Title: TG 20:3_36:1

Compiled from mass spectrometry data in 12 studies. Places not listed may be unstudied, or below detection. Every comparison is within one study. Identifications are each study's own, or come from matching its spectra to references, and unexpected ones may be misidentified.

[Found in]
* blood plasma (Homo sapiens) — 3 studies
* liver (Mus musculus) — 2 studies
* blood serum (Homo sapiens) — 1 study
* umbilical cord blood plasma (Homo sapiens) — 1 study
* MCF-7 cells (Homo sapiens) — 1 study
* A549 cells (Homo sapiens) — 1 study
* bone marrow-derived macrophages (Mus musculus) — 1 study
* liver tumor (Mus musculus) — 1 study
* white adipose tissue (Myotis lucifugus) — 1 study

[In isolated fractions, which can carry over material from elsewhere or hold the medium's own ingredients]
* SH-SY5Y cells, endolysosomes (Homo sapiens) — 1 study

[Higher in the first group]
* bone marrow-derived macrophages from male C57BL/6J mice | acetylated LDL preload vs untreated | 5.1-fold (n=4)
* bone marrow-derived macrophages from male C57BL/6J mice | TLR3 ligand (48 h) vs untreated | 14-fold (n=4)
* bone marrow-derived macrophages from male C57BL/6J mice | TLR4 ligand (48 h) vs untreated | 18-fold (n=4)
* bone marrow-derived macrophages from male C57BL/6J mice | TLR2 ligand (48 h) vs no ligand, both preloaded with acetylated LDL | 1.5-fold (n=4); this study has 3 more such comparisons
* bone marrow-derived macrophages differentiated in culture from C57BL/6J mice | TLR3 ligand (24 h) vs untreated | 5.9-fold (n=4)
* bone marrow-derived macrophages differentiated in culture from C57BL/6J mice | TLR4 ligand (24 h) vs untreated | 3.4-fold (n=4)
* bone marrow-derived macrophages differentiated in culture from C57BL/6J mice | TLR3 ligand (48 h) vs untreated | 15-fold (n=4)
* bone marrow-derived macrophages differentiated in culture from C57BL/6J mice | TLR4 ligand (48 h) vs untreated | 7.2-fold (n=4)
* bone marrow-derived macrophages differentiated in culture from C57BL/6J mice | TLR7 ligand (48 h) vs untreated | 1.6-fold (n=4)
* bone marrow-derived macrophages from C57BL/6J mice | TLR3 ligand (48 h) vs untreated, wild type | 9.7-fold (n=3)
* bone marrow-derived macrophages from C57BL/6J mice | TLR4 ligand (48 h) vs untreated, wild type | 6.9-fold (n=4)
* bone marrow-derived macrophages from C57BL/6J mice | TLR4 ligand (48 h) vs untreated, TRIF knockout | 2-fold (n=3)
* bone marrow-derived macrophages from C57BL/6J mice | TLR3 ligand (48 h) vs untreated | 22-fold (n=4)
* bone marrow-derived macrophages from C57BL/6J mice | TLR4 ligand (48 h) vs untreated | 6.9-fold (n=4)
* bone marrow-derived macrophages from C57BL/6J mice | TLR7 ligand (48 h) vs untreated | 3-fold (n=4)
* bone marrow-derived macrophages from C57BL/6J mice, wild-type | interferon-gamma vs untreated | 1.7-fold (n=4)
* bone marrow-derived macrophages from C57BL/6J mice, wild-type | TLR3 ligand vs untreated | 9.5-fold (n=4)
* bone marrow-derived macrophages from C57BL/6J mice, wild-type | TLR4 ligand vs untreated | 2.1-fold (n=4)
* bone marrow-derived macrophages from C57BL/6J mice, wild-type | TLR4 ligand plus interferon-gamma vs untreated | 5.9-fold (n=4)
* bone marrow-derived macrophages from C57BL/6J mice, IFNAR knockout | TLR4 ligand plus interferon-gamma vs untreated, in IFNAR knockout cells | 3.1-fold (n=4)
* liver of adult male C57BL/6N mice | high fat diet vs control diet, both PBS injected | 9.9-fold (n=4)
* liver of adult male mice | chronic 10% CCl4 vs olive oil control | 3.3-fold (n=6)
* hepatocellular carcinoma tumor tissue of adult male C57BL/6N mice vs liver of adult male C57BL/6N mice | tumor vs adjacent liver, high fat diet with diethylnitrosamine | 3.5-fold (n=4)
* human MCF-7 breast cancer cells | giredestrant (7 days) vs DMSO | 2.6-fold (n=4)
* human MCF-7 breast cancer cells | giredestrant (14 days) vs DMSO | 1.6-fold (n=4)
* human MCF-7 breast cancer cells | giredestrant (1 nM, 7 days) vs DMSO | 3.7-fold (n=4)
* human MCF-7 breast cancer cells | palbociclib (200 nM, 7 days) vs DMSO | 3.4-fold (n=4)
* human MCF-7 breast cancer cells | giredestrant plus palbociclib (7 days) vs DMSO | 17-fold (n=4)
* human T-47D breast cancer cells | giredestrant (1 nM, 7 days) vs DMSO | 1.6-fold (n=4)
* human T-47D breast cancer cells | palbociclib (200 nM, 7 days) vs DMSO | 1.6-fold (n=4)
* human T-47D breast cancer cells | giredestrant plus palbociclib (7 days) vs DMSO | 2.2-fold (n=4)

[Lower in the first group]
* bone marrow-derived macrophages from male C57BL/6J mice | TLR2 ligand (48 h) vs untreated | 2-fold (n=4)
* bone marrow-derived macrophages from male C57BL/6J mice | TLR7 ligand (48 h) vs untreated | 1.5-fold (n=4)
* bone marrow-derived macrophages from male C57BL/6J mice | TLR9 ligand (48 h) vs untreated | 2.6-fold (n=4)
* bone marrow-derived macrophages differentiated in culture from C57BL/6J mice | TLR2 ligand (48 h) vs untreated | 1.5-fold (n=4)
* bone marrow-derived macrophages from C57BL/6J mice, IFNAR knockout | TLR4 ligand vs untreated, in IFNAR knockout cells | 2.5-fold (n=4)